**Mucin 5, subtypes A and C, tracheobronchial/gastric (Muc5ac) in Mus musculus**

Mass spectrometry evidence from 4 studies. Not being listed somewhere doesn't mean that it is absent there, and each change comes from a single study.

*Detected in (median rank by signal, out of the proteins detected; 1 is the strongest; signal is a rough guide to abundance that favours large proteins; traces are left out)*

- stomach	no. 390 of 7700 (3 studies, 230 to 4800)
- intestine	no. 3600 of 8000 (1 study)

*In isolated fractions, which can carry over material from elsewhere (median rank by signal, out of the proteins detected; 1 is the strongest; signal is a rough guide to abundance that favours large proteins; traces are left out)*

- 8661 pancreatic cancer cells, culture medium	no. 290 of 2600 (1 study)

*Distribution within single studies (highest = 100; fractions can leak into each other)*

- stomach 100